RSP5 (Flagellar radial spoke protein 5), Chlamydomonas reinhardtii

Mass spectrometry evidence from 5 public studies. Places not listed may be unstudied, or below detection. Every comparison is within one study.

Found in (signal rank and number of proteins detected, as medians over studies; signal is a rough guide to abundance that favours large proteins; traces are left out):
* cultured cells — no. 1900 of 3500 (3 studies, 1500 to 2000)

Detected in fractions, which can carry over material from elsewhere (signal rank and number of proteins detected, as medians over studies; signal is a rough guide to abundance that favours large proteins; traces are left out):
* cilia — no. 43 of 940 (1 study)
* cultured cells, cilia — no. 84 of 820 (1 study)